# Nbea Neurobeachin in Rattus norvegicus

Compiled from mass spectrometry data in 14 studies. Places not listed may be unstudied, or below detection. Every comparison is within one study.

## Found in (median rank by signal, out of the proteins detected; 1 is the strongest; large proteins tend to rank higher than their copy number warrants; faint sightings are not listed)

neurointermediate lobe of pituitary	#440 of 7000 (1 study)
spinal cord	#490 of 6700 (2 studies, 330 to 650)
hippocampus	#780 of 4000 (3 studies, 580 to 1100)
frontal cortex	#1100 of 4800 (1 study)
cerebellum molecular layer	#1300 of 5100 (1 study)
INS-1E cells	#1900 of 10000 (1 study)
cerebellar white matter	#1400 of 4900 (1 study)
PC12 cells	#1300 of 3900 (1 study)
right atrium	#1600 of 5700 (1 study)
left atrium	#1700 of 5600 (1 study)
trigeminal ganglion	#1900 of 4800 (1 study)
left ventricle	#2500 of 5400 (1 study)
right ventricle	#2500 of 5300 (1 study)
cardiomyocytes	#3200 of 5500 (1 study)
submandibular gland	#3300 of 4700 (1 study)

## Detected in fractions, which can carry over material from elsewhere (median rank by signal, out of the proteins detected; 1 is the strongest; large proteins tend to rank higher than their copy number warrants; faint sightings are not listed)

INS-1E cells, cytoplasm	#1100 of 6800 (1 study)

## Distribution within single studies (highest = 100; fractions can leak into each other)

right atrium 100, left atrium 86, left ventricle 45, right ventricle 42
fractions of INS-1E cells: cytoplasm 100, whole 41, membranes 9, nucleus 6

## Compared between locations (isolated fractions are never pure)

Rattus norvegicus INS-1E cells; cytoplasm vs total lysate: 1.9-fold higher (n=3)
Rattus norvegicus INS-1E cells; membrane fraction vs total lysate: 5.5-fold lower (n=3)
Rattus norvegicus INS-1E cells; nucleus vs total lysate: 6.7-fold lower (n=3)
heart tissue of rats; left atrium vs left ventricle: 1.9-fold higher (n=3)
heart tissue of rats; right atrium vs right ventricle: 2.4-fold higher (n=3)